Homo sapiens TUSC3, Dolichyl-diphosphooligosaccharide--protein glycosyltransferase subunit TUSC3

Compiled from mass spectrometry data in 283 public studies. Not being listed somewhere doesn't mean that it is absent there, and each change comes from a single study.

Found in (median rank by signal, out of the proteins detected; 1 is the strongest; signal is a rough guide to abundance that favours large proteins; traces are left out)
  OV231 cells; no. 890 of 7200 (1 study)
  cortical plate; no. 740 of 2600 (1 study)
  neurons; no. 1300 of 5800 (1 study)
  iPSC-derived dopaminergic neurons; no. 1600 of 8800 (1 study)
  iPSC-derived cardioids; no. 1300 of 4600 (1 study)
  double-positive cells; no. 1500 of 5800 (1 study)
  placental villi (Homo sapiens with Zika virus); no. 1200 of 3200 (1 study)
  chorionic villi; no. 700 of 1100 (2 studies, 530 to 860)
  IMR-90 cells; no. 1800 of 7500 (1 study)
  fibroblasts; no. 1400 of 4700 (3 studies, 990 to 1500)
  placental villi; no. 1200 of 3200 (1 study)
  KCNR cells; no. 2100 of 8700 (1 study)
  hESC-derived organoids; no. 2000 of 7200 (1 study)
  dentate gyrus; no. 1600 of 4900 (1 study)
  SK-MEL-147 cells; no. 2100 of 8000 (1 study)
  BT-549 cells; no. 2000 of 7000 (1 study)
  DU145 cells; no. 1900 of 6000 (1 study)
  induced neurons; no. 2100 of 7000 (4 studies, 2000 to 3000)
  MEL202 R625G-DEG cells; no. 2200 of 7900 (1 study)
  iPSC-derived neurons; no. 2200 of 6900 (5 studies, 1600 to 3900)
  pancreatic islets; no. 2200 of 6900 (1 study)
  neuroepithelial stem cells; no. 1500 of 3200 (1 study)
  telencephalic organoids; no. 2000 of 5900 (1 study)
  iPSC-derived midbrain progenitor cells; no. 2300 of 6700 (1 study)
  HT-1080 cells; no. 2300 of 6600 (4 studies, 1900 to 3700)
  iPSC-derived midbrain dopaminergic neurons; no. 2400 of 6800 (2 studies, 2100 to 2600)
  granulosa cells; no. 1900 of 4600 (2 studies, 1900 to 2000)
  OV81.2 cells; no. 2400 of 7200 (1 study)
  N/TERT-1 keratinocytes; no. 2400 of 6900 (1 study)
  adrenal gland; no. 2300 of 6300 (3 studies, 1800 to 2600)
  SK-MEL-2 cells; no. 2400 of 6600 (1 study)
  OVCAR-8 cells; no. 2300 of 6000 (1 study)
  brain organoids (Homo sapiens with Oropouche virus); no. 2200 of 5200 (1 study)
  stem cell-derived islets; no. 2000 of 4700 (1 study)
  lung tumor; no. 2500 of 6800 (2 studies, 2200 to 2800)
  medulloblastoma tumor; no. 2800 of 8300 (1 study)
  retinal pigment epithelium; no. 2600 of 7100 (1 study)
  CuFi-5 cells; no. 1900 of 3700 (1 study)
  iPSC-derived neural cells; no. 2900 of 8300 (1 study)
  T-ALL cells; no. 2800 of 7500 (1 study)
  articular chondrocytes; no. 2800 of 7200 (1 study)
  Hs 578T cells; no. 2500 of 5800 (1 study)
  MCF-7 cells; no. 2800 of 7100 (10 studies, middle half 2200 to 3900)
  cerebral organoids; no. 2800 of 7200 (4 studies, 2200 to 4200)
  diffuse intrinsic pontine glioma cells; no. 1700 of 2600 (1 study)
  pancreatic β-like cell spheroids; no. 1600 of 2400 (1 study)
  pancreatic cancer cells; no. 2100 of 4000 (1 study)
  iPSC-derived astrocytes; no. 2800 of 6800 (4 studies, 1100 to 3600)
  iPSC-derived neuronal cells; no. 3000 of 7600 (1 study)
  skin fibroblasts; no. 2300 of 4500 (3 studies, 1500 to 2700)
  exocrine pancreas; no. 2700 of 5800 (2 studies, 1800 to 3600)
  EA.hy926 cells; no. 3100 of 7900 (2 studies, 2200 to 4100)
  MAST109 cells; no. 3400 of 8700 (1 study)
  differentiated neurons; no. 2100 of 3200 (1 study)
  A549 cells (Homo sapiens with Influenza A virus); no. 3400 of 8600 (3 studies, 1700 to 4200)
  urothelial tumoroids; no. 2300 of 3800 (1 study)
  Merkel cell carcinoma xenograft tumor (Homo sapiens with Mus musculus); no. 3800 of 11000 (1 study)
  A673 cells; no. 2900 of 6300 (1 study)
  cancer-associated fibroblasts; no. 3000 of 6700 (2 studies, 3000 to 3100)
  podocytes; no. 2000 of 2900 (1 study)
  mesangial cells; no. 3100 of 6800 (1 study)
  Mast97 cells; no. 3500 of 8700 (1 study)
  OMM2.3 cells; no. 2200 of 3300 (1 study)
  cultured adipocytes; no. 2900 of 6000 (1 study)
  MFM223 and MDA-MB-231 cells; no. 3200 of 6900 (1 study)
  cardiac fibroblasts; no. 2400 of 3900 (1 study)
  PEO1 cells; no. 3100 of 6300 (1 study)
  ovarian tumor; no. 3600 of 8900 (1 study)
  LPS141 cells; no. 3100 of 6600 (1 study)
  prostate cancer organoids; no. 3300 of 7100 (1 study)
  OVCAR-3 cells; no. 3600 of 8700 (2 studies, 1900 to 5400)
  22Rv1 cells; no. 3200 of 6700 (3 studies, 2700 to 3700)
  bone marrow mesenchymal stem cells; no. 2900 of 5500 (2 studies, 1300 to 4500)
  HLE-B3 cells; no. 2700 of 4600 (1 study)
  neural stem cells; no. 3600 of 8400 (2 studies, 1600 to 5600)
  Jurkat cells; no. 3400 of 7500 (3 studies, 2000 to 5000)
  nasal epithelium ALI culture; no. 2600 of 4300 (1 study)
  NCI-H1975 cells; no. 3500 of 7900 (1 study)
  A375R cells; no. 3000 of 5600 (1 study)
  nasal epithelium ALI culture (Homo sapiens with Severe acute respiratory syndrome coronavirus 2); no. 2600 of 4300 (1 study)
  HFF-1 cells; no. 3200 of 6500 (2 studies, 2400 to 4100)
  1BR3-hTERT cells; no. 3400 of 7400 (1 study)
  mesenchymal stem cells; no. 2700 of 4500 (2 studies, 1100 to 4300)
  T47D cells; no. 3300 of 6900 (1 study)
  3D bone model; no. 2300 of 3300 (1 study)
  A549-ACE2 cells (Homo sapiens with Severe acute respiratory syndrome coronavirus 2); no. 3200 of 6300 (1 study)
  A549-ACE2 cells; no. 3300 of 6300 (1 study)
  enteroids; no. 3300 of 6300 (1 study)
  A375 cells; no. 3400 of 6800 (7 studies, 2400 to 4600)
  cortical organoids; no. 2900 of 4900 (4 studies, 2100 to 3000)
  TT cells; no. 3700 of 8100 (1 study)
  hepatic stellate cells; no. 3300 of 6400 (1 study)
  proximal tubular epithelial cells; no. 3300 of 6400 (1 study)
  SH-SY5Y cells; no. 3800 of 8600 (8 studies, middle half 3500 to 4900)
  urothelial tumor cells; no. 2500 of 3700 (1 study)
  iPSC-derived cardiomyocytes; no. 3900 of 8500 (2 studies, 3200 to 4500)
  induced pluripotent stem cells; no. 3700 of 7800 (8 studies, middle half 3400 to 4200)
  neural progenitor cells; no. 3600 of 7300 (3 studies, 1700 to 4700)
  medulloblastoma; no. 3700 of 7700 (2 studies, 2800 to 4600)
  skin tumor; no. 3400 of 6500 (1 study)
  osteoblasts; no. 3500 of 7100 (1 study)
  iPSC-derived retinal pigment epithelium; no. 3700 of 7600 (1 study)
  pericytes; no. 3400 of 6500 (1 study)
  sperm; no. 3000 of 5000 (3 studies, 2300 to 3200)
  U2OS cells; no. 3600 of 7200 (6 studies, 2200 to 5700)
  hTERT RPE-1 cells; no. 3800 of 7800 (2 studies, 3500 to 4200)
  SK-N-BE(2) cells; no. 3500 of 6600 (2 studies, 3300 to 3700)
  intracellular in epithelial cells (Pseudomonas aeruginosa with Homo sapiens); no. 2800 of 4200 (1 study)
  MOLT-4 cells; no. 3400 of 6100 (1 study)
  pericytes (Homo sapiens with Human immunodeficiency virus 1 with Severe acute respiratory syndrome coronavirus 2); no. 3500 of 6500 (1 study)
  A549 cells; no. 3900 of 7400 (14 studies, middle half 3600 to 4400)
  BE(2)-C cells; no. 3900 of 7400 (1 study)
  SU.86.86 cells; no. 4000 of 7900 (1 study)
  dermal fibroblasts; no. 3400 of 5700 (5 studies, 1600 to 5600)
  WM239A cells; no. 3800 of 7200 (1 study)
  TIG-3 cells; no. 3700 of 6700 (1 study)
  pericytes (Homo sapiens with Severe acute respiratory syndrome coronavirus 2); no. 3700 of 6500 (1 study)
  jejunal enteroids; no. 3900 of 6700 (1 study)
  gingival fibroblasts (Homo sapiens with Human alphaherpesvirus 1); no. 3400 of 5200 (1 study)
  A549-hACE2 cells; no. 3900 of 6700 (1 study)
  placenta barrier model; no. 4000 of 7000 (1 study)
  stem cell-derived cerebral organoids; no. 3500 of 5600 (1 study)
  2-cell embryo; no. 3700 of 6100 (1 study)
  A549-hACE2 cells (Homo sapiens with Severe acute respiratory syndrome coronavirus 2); no. 3900 of 6700 (1 study)
  1321N1 cells; no. 4900 of 11000 (1 study)
  PSN1 cells; no. 4500 of 8900 (1 study)
  SUM159PT cells; no. 3800 of 6400 (3 studies, 3000 to 4000)
  D283 Med cells; no. 4700 of 9600 (1 study)
  HFFF2 cells (Homo sapiens with Human betaherpesvirus 5); no. 3900 of 6800 (1 study)
  pancreas; no. 3900 of 6400 (1 study)
  MDA-MB-231 cells; no. 3900 of 6400 (10 studies, middle half 2900 to 4200)
  testis; no. 3700 of 5700 (1 study)
  MCF10A cells; no. 4100 of 7300 (4 studies, 3400 to 5800)
  melanoma cells; no. 4200 of 7400 (1 study)
  DKFZ-BT66 cells; no. 3700 of 5700 (1 study)
  cholangiocytes; no. 4300 of 7500 (1 study)
  iPSC-derived macrophages; no. 4700 of 9100 (1 study)
  embryonic stem cells; no. 4700 of 9000 (3 studies, 3300 to 4900)
  K029A cells; no. 4100 of 6600 (1 study)
  iPSC-derived cardiac cells; no. 4100 of 6800 (1 study)
  DKFZ-BT40 cells; no. 3800 of 5600 (1 study)
  A549 cells (Homo sapiens with Simian adenovirus Y25 with Severe acute respiratory syndrome coronavirus 2); no. 4100 of 6400 (1 study)
  prostate cancer cells; no. 4700 of 8400 (2 studies)
  NCI-H2030 cells; no. 4600 of 7900 (1 study)
  differentiated neural progenitor cells; no. 4000 of 5900 (1 study)
  K562 cells; no. 4400 of 7300 (9 studies, middle half 4200 to 5200)
  valve interstitial cells; no. 4500 of 7600 (1 study)
  CD4+ T cells; no. 4600 of 7700 (1 study)
  A549-ACE2 cells (Homo sapiens with Severe acute respiratory syndrome-related coronavirus); no. 4000 of 5700 (1 study)
  midbrain organoids; no. 4200 of 6300 (1 study)
  trophectoderm-like cells; no. 4900 of 8600 (1 study)
  H460 cells; no. 4400 of 6500 (1 study)
  iPSC-derived endothelial cells; no. 4500 of 6700 (1 study)
  giant cell tumor of bone cells; no. 4600 of 7000 (1 study)
  HFFF-TERT fibroblasts (Homo sapiens with Human betaherpesvirus 5); no. 4900 of 7800 (1 study)
  fibroblasts (Homo sapiens with Human betaherpesvirus 5); no. 4600 of 6900 (1 study)
  Flp-In T-REx 293 cells; no. 5100 of 8300 (1 study)
  NCI-H660 cells; no. 5500 of 9500 (1 study)
  synovial membrane; no. 4700 of 7000 (1 study)
  foreskin fibroblasts; no. 4900 of 7200 (1 study)
  HEK293 cells; no. 5100 of 7900 (4 studies, 4900 to 5600)
  prefrontal cortex; no. 5400 of 8500 (1 study)
  MV4-11 cells; no. 5000 of 7400 (1 study)
  renal proximal tubular epithelial cells; no. 5200 of 7500 (1 study)
  SK-MEL-28 cells; no. 6200 of 11000 (1 study)
  renal proximal tubular epithelial cells (Homo sapiens with BK polyomavirus); no. 5200 of 7500 (1 study)
  kidney endothelial cells; no. 5600 of 8500 (1 study)
  brain endothelial cells; no. 5600 of 8500 (1 study)
  embryoid bodies; no. 5800 of 9000 (1 study)
  ARPE-19 cells; no. 5600 of 8300 (1 study)
  BT-20 cells; no. 5600 of 8100 (1 study)
  kidney tubular epithelial cells; no. 6000 of 9200 (1 study)
  lung; no. 6000 of 8800 (1 study)
  T-REx-293 cells; no. 6100 of 8900 (1 study)
  MDA-MB-468 cells; no. 7400 of 11000 (1 study)

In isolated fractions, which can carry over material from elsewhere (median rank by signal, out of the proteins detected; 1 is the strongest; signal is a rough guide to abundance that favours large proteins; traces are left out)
  RT4 cells, amyloid fraction; no. 290 of 1300 (1 study)
  lung adenocarcinoma cell lines, membranes; no. 500 of 2200 (1 study)
  IMR-5 cells, plasma membrane; no. 770 of 4500 (1 study)
  IMR-90 cells, insoluble fraction; no. 1100 of 7300 (1 study)
  Kelly cells, plasma membrane; no. 890 of 3400 (1 study)
  NGP cells, plasma membrane; no. 1200 of 5500 (1 study)
  A549 cells, early endosomes (Homo sapiens with Influenza A virus); no. 1400 of 7400 (1 study)
  A549 cells, late endosomes (Homo sapiens with Influenza A virus); no. 1400 of 7200 (1 study)
  NB-EBC1 cells, plasma membrane; no. 1400 of 5000 (1 study)

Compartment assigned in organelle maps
  endoplasmic reticulum; MRC-5 cells, fibroblasts, U2OS cells, SGBS adipocytes, iNeurons, A549 cells

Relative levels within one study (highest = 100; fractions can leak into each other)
  thyroid cancer cells 100, biliary tract cancer cell lines 82, soft tissue cancer cell lines 70, pleura cancer cell lines 46, down to haematopoietic and lymphoid cancer cell lines 10
  LCC2 cells 100, SK-BR-3 cells 78, HCC1569 cells 70, MCF7 cells 67, down to HCC1187 cells 34
  MCF7 cells 100, CAL-51 cells 81, T47D cells 66, MDA-MB-157 cells 64, down to HCC1419 cells 37
  SUM185PE cells 100, MDA-MB-453 cells 54, MDA-MB-231 cells 52, BT-549 cells 49, down to HCC2157 cells 38
  foreskin fibroblasts 100, embryoid bodies 56, embryonic stem cells 55
  SK-MEL-3 cells 100, SK-MEL-1 cells 95, G-361 cells 69, RPMI-7951 cells 59, down to SH-4 cells 34
  COG-LL-332h cells 100, MOLT-4 cells 89, PF-382 cells 82, P12-ICHIKAWA cells 82, down to COG-LL-394h cells 6
  HuH-6 cells 100, HLF cells 36, HLE cells 17, Hep3B cells 5, down to HuH-1 cells 2
  SK-MEL-2 cells 100, SK-MEL-147 cells 64, LPS141 cells 48, K562 cells 33, down to NCI-H2030 cells 15
  Huh-6 cells 100, HLF cells 36, HLE cells 17, PH5CM-LTb1 cells 14, down to HuH-1 cells 2
  astrocytes 100
  astrocytes membranes 100
  fractions of HEK293T cells: REEP5-positive ER membrane vesicles 100, microsomes 14, whole 7
  fractions of MDA-MB-231 cells: motile vesicles 100, large extracellular vesicles 43, blebbisomes 35, small extracellular vesicles 4

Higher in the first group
  22Rv1 prostate cancer cells vs benign RWPE-1 cells, both in MEM, in human 22Rv1 prostate cancer cells vs human RWPE-1 benign prostate epithelial cells: 1.9-fold (n=3)
  osteogenic induction for 14 days vs growth medium (day 0), mock control cells, in human ASC/TERT1 adipose-derived mesenchymal stem cells carrying an empty vector: 2.6-fold (n=3)
  day 25 vs day 0 of differentiation, in human cerebral organoids derived from stem cells: 1.5-fold (n=4)
  day 43 vs day 0 of differentiation, in human cerebral organoids derived from stem cells: 1.4-fold (n=4)
  day 70 vs day 0 of differentiation, in human cerebral organoids derived from stem cells: 1.4-fold (n=4)
  doxycycline-induced EWSR1-FLI1 knockdown vs untreated, in human CHLA-10 Ewing sarcoma cells with doxycycline-inducible EWSR1-FLI1 shRNA: 2.1-fold (n=3)
  cortical organoids (IDMA medium) vs undifferentiated iPSCs, in 10-week cortical organoids differentiated from human induced pluripotent stem cells vs human induced pluripotent stem cells (UCLiOO017-A-1 line): 6.4-fold (n=3)
  cortical organoids (BrainPhys medium) vs undifferentiated iPSCs, in 10-week cortical organoids differentiated from human induced pluripotent stem cells vs human induced pluripotent stem cells (UCLiOO017-A-1 line): 7.6-fold (n=3)
  Torin plus ATR inhibitor vs Torin alone, in cultured human cells (FamB set): 1.4-fold (n=4)
  FBL knockdown vs scrambled control, 96 h, in cultured human cells: 1.6-fold (n=3)
  WEHI-092 (10 µM, 6 h) vs DMSO, in human DLD-1 colorectal cancer cells: quantified only in WEHI-092 6 h (n=5)
  WEHI-092 (6 h) vs DMSO, in human DLD-1 colorectal adenocarcinoma cells: quantified only in WEHI-092 6 h (n=5)
  embryoid bodies vs iPSCs, in embryoid bodies differentiated from human hi12 iPSCs vs human hi12 induced pluripotent stem cells: 1.6-fold (n=3)
  YRDC knockdown vs control knockdown, both in high threonine medium, in human GSC456 glioblastoma stem cells: 1.4-fold (n=4)
  hypoxia (1% O2, 1 week) vs normoxia (21% O2), in human HEK293 wild-type cells: 2.1-fold (n=3)
  chronic heat stress 39 °C for 4 days vs 37 °C, Hsp90α knockout, in human HEK293T cells: 1.7-fold (n=3)
  miR-34a vs negative control siRNA, in human HEK293T cells: 1.7-fold (n=5)
  abasic-modified miR-34a vs negative control siRNA, in human HEK293T cells: 1.8-fold (n=5)
  MARCHF6 knockout vs non-targeting control, in human HEK293T cells: 1.5-fold (n=3)
  narciclasine (24 h) vs DMSO, in human HMC3 microglial cells: 1.7-fold (n=3)
  miR-940 overexpression vs control pre-miR transfection, in human HT-1080 fibrosarcoma cells: 1.5-fold (n=4)
  RSL3 vs vehicle (DMSO), in human HT-1080 fibrosarcoma cells: 1.3-fold (n=3)
  Ngn2-induced neurons (18 days) vs hiPSCs, in human hiPSC-derived Ngn2-induced neurons vs human hiPSCs: 2.9-fold (n=2)
  day 6 vs day 0 of neuronal differentiation, in H9 human embryonic stem cells differentiating into induced neurons by NGN2 induction: 1.4-fold (n=2)
  day 8 vs day 0 of neuronal differentiation, in H9 human embryonic stem cells differentiating into induced neurons by NGN2 induction: 1.7-fold (n=2)
  day 10 vs day 0 of neuronal differentiation, in H9 human embryonic stem cells differentiating into induced neurons by NGN2 induction: 2-fold (n=2)
  day 12 vs day 0 of neuronal differentiation, in H9 human embryonic stem cells differentiating into induced neurons by NGN2 induction: 2.1-fold (n=2)
  day 7 of neuronal induction vs undifferentiated iPSCs, in human iPSC-derived cells carrying doxycycline-inducible NGN2, cultured feeder-free: 2.3-fold (n=3)
  day 14 of neuronal induction vs undifferentiated iPSCs, in human iPSC-derived cells carrying doxycycline-inducible NGN2, cultured feeder-free: 2.3-fold (n=3)
  day 17 of differentiation vs day 0, in human induced pluripotent stem cells differentiated into keratinocytes in culture: 4.8-fold (n=5)
  day 3 of neuronal differentiation vs undifferentiated iPSCs, in human KOLF2.1J iPSCs differentiated into neurons in culture: 3.4-fold (n=5)
  day 7 of neuronal differentiation vs undifferentiated iPSCs, in human KOLF2.1J iPSCs differentiated into neurons in culture: 5.4-fold (n=5)
  day 10 of neuronal differentiation vs undifferentiated iPSCs, in human KOLF2.1J iPSCs differentiated into neurons in culture: 4.8-fold (n=5)
  day 14 of neuronal differentiation vs undifferentiated iPSCs, in human KOLF2.1J iPSCs differentiated into neurons in culture: 3.2-fold (n=5); this study has 2 more such comparisons
  day 5 vs day 0 of doxycycline-induced NGN3 differentiation, in human NGN3-inducible iPSC-derived neurons (NGN3m line) differentiated in culture: quantified only in Day 5 (n=3)
  day 5 vs day 3 of doxycycline-induced NGN3 differentiation, in human NGN3-inducible iPSC-derived neurons (NGN3m line) differentiated in culture: 1.7-fold (n=3)
  day 4 of differentiation vs day 0 iPSCs, in human Ff-I01 iPSCs differentiated into hepatocyte-like cells in 2D culture: 4.3-fold (n=2)
  day 7 of differentiation vs day 0 iPSCs, in human Ff-I01 iPSCs differentiated into hepatocyte-like cells in 2D culture: 5.7-fold (n=3)
  day 9 of differentiation vs day 0 iPSCs, in human Ff-I01 iPSCs differentiated into hepatocyte-like cells in 2D culture: 3.2-fold (n=3)
  day 11 of differentiation vs day 0 iPSCs, in human Ff-I01 iPSCs differentiated into hepatocyte-like cells in 2D culture: 1.8-fold (n=3)
  activation for 18 h vs unstimulated, in human Jurkat T cells: 1.6-fold (n=3)
  CDS2 knockout vs control sgRNA, in human K562 leukemia cells: 2-fold (n=4)
  day 15 of differentiation vs day 0, wild type, in human LUHMES cells differentiated towards neurons in culture: 1.8-fold (n=3)
  large cell neuroendocrine carcinoma vs adenocarcinoma, in early-stage non-small cell lung cancer tumours: 1.5-fold (n=10)
  STARD7 shRNA knockdown vs control shRNA, in human MCF7 breast cancer cells: 2.1-fold (n=3)
  long-term estrogen-deprived (LTED) cells in their own estrogen-free medium vs parental cells in normal medium, in human MCF7 breast cancer cells: 2.2-fold (n=3)
  long-term estrogen deprivation vs parental regular medium, in human MCF7 breast cancer cells: 1.9-fold (n=3)
  cisplatin-resistant vs cisplatin-sensitive, in human MDA-MB-231 triple-negative breast cancer cells: 1.6-fold (n=3)
  palbociclib (7 days) vs DMSO, in serum-containing medium, in human MDA-MB-231 breast cancer cells: 1.4-fold (n=2)
  palbociclib (7 days) vs DMSO, serum-free medium for the last 24 h, in human MDA-MB-231 breast cancer cells: 1.4-fold (n=3)
  IFN-γ (48 h) vs no IFN-γ, both with negative control siRNA, in human NCI-H1944 lung adenocarcinoma cells: 1.5-fold (n=3)
  differentiation for 10 days vs undifferentiated, wild type, in human SH-SY5Y neuroblastoma cells: 1.6-fold (n=3)
  8 days vs 0 min of differentiation, in human pluripotent stem cells differentiating into cerebral organoids: 1.4-fold (n=4)
  GPX1 shRNA knockdown vs non-targeting control shRNA, in human T-5H-FC#1 myxoid liposarcoma model cells transduced with lentiviral shRNA, grown as adherent monolayer cultures: 1.7-fold (n=3)

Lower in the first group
  hESC-macrophage engraftment vs no macrophages, day 3, in engineered cardiac microtissues from human embryonic stem cell-derived cardiomyocytes and fibroblasts: 1.9-fold (n=7)
  Torin vs DMSO, in cultured human cells (FamB set): 1.4-fold (n=4)
  30 days of differentiation vs undifferentiated stem cells, in human neocortex-derived neuroepithelial stem cell cultures: 1.8-fold (n=3)
  60 days of differentiation vs undifferentiated stem cells, in human neocortex-derived neuroepithelial stem cell cultures: 1.8-fold (n=3)
  90 days of differentiation vs undifferentiated stem cells, in human neocortex-derived neuroepithelial stem cell cultures: 2.8-fold (n=3)
  120 days of differentiation vs undifferentiated stem cells, in human neocortex-derived neuroepithelial stem cell cultures: 1.7-fold (n=2)
  embryoid body differentiation vs undifferentiated stem cells, in embryoid bodies differentiated from human H9 embryonic stem cells vs human H9 embryonic stem cells: 1.5-fold (n=3)
  DAP5 shRNA knockdown vs non-targeting shRNA, in human H9 embryonic stem cells grown on Matrigel after passage on mouse feeder fibroblasts: 3.6-fold (n=4)
  induced hepatocytes vs iPSCs, both control, in induced hepatocytes differentiated from human iPSCs in culture vs human induced pluripotent stem cells: 1.7-fold (n=5)
  passage 0 vs day 17 of differentiation, in human induced pluripotent stem cells differentiated into keratinocytes in culture: 2-fold (n=5)
  apical-out suspension culture vs Matrigel culture, both in differentiation medium for 6 days, in human jejunal enteroids derived from adult stem cells: 3.7-fold (n=4)
  day 34 vs day 22 of differentiation, in kidney organoids differentiated from human induced pluripotent stem cells: 1.9-fold (n=3)
  LNCaP prostate cancer cells vs benign RWPE-1 cells, both in MEM, in human LNCaP prostate cancer cells vs human RWPE-1 benign prostate epithelial cells: 1.9-fold (n=3)
  day 120 vs day 40 in hSYN1::dTomato+ neurons, in hSYN1::dTomato-positive cells FACS-sorted from telencephalic organoids grown from human H9 dual reporter stem cells: 1.5-fold (n=3)
  KSFM vs MEM culture medium in RWPE-1 cells, in human RWPE-1 benign prostate epithelial cells: 1.9-fold (n=3)
  BAP1 overexpression vs control, in trophoblast organoids derived from human trophoblast stem cells: 1.6-fold (n=3)
  etoposide-resistant WERI-ETOR vs parental WERI-RB1, in human WERI-RB1 retinoblastoma cells: 3.1-fold (n=5)

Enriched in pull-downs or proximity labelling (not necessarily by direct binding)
  HA-calnexin pull-down vs HA tag alone, mock-infected, in anti-HA pull-downs from human A549 cells constitutively expressing HA-tagged proteins: quantified only in CNX mock (n=4)
  OB-b3 probe (1 µM) vs null probe (20 µM), in biotin-azide Neutravidin pull-downs of photo-crosslinked probe-labelled proteins from human SJSA-1 cells: quantified only in OB-b3 probe (n=4)
  OP-1 probe (10 µM) vs null probe (20 µM), in biotin-azide Neutravidin pull-downs of photo-crosslinked probe-labelled proteins from human SJSA-1 cells: quantified only in OP-1 probe (n=4)
  PP-2 probe (5 µM) vs null probe (20 µM), in biotin-azide Neutravidin pull-downs of photo-crosslinked probe-labelled proteins from human SJSA-1 cells: quantified only in PP-2 probe (n=4)
  OB-b3 probe vs parent compound OB-b alone, in streptavidin-type (NeutrAvidin) enrichment of probe-labelled proteins from human SJSA-1 cells: quantified only in probe (n=4)
  probe PP-2 vs parent compound without probe, in biotin-neutravidin enrichments of photo-crosslinked, clicked proteins from human SJSA-1 osteosarcoma cells: quantified only in probe (n=4)

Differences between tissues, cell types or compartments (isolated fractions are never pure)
  cortical plate vs ventricular zone, in microdissected layers of human developing neocortex: 6.9-fold higher (n=4, technical repeats)
  FOXJ1-positive vs FOXJ1-negative epithelium, in laser-microdissected epithelial cells from human fallopian tube lesions and high-grade serous carcinoma: 2-fold higher (n=25)
  foreskin fibroblasts vs HS980 embryonic stem cells, in Homo sapiens: 1.8-fold higher (n=3)
  MoVes vs small EVs, in extracellular vesicles from human MDA-MB-231 breast cancer cells: 26-fold higher (n=3)
  nucleus vs cytosol, in human neural stem cells: 1.7-fold higher (n=4)
  hSYN1::dTomato+ neurons vs SOX2::EGFP+ progenitors at day 40, in Homo sapiens: 1.4-fold higher (n=3)
  hSYN1::dTomato+ neurons vs SOX2::EGFP+ progenitors at day 60, in Homo sapiens: 2.3-fold higher (n=3)
  hSYN1::dTomato+ neurons vs SOX2::EGFP+ progenitors at day 90, in Homo sapiens: 1.9-fold higher (n=3)
  hSYN1::dTomato+ neurons vs SOX2::EGFP+ progenitors at day 120, in Homo sapiens: 1.4-fold higher (n=3)
  islets vs exocrine tissue, non-pregnant, in Homo sapiens: 2-fold higher (n=6)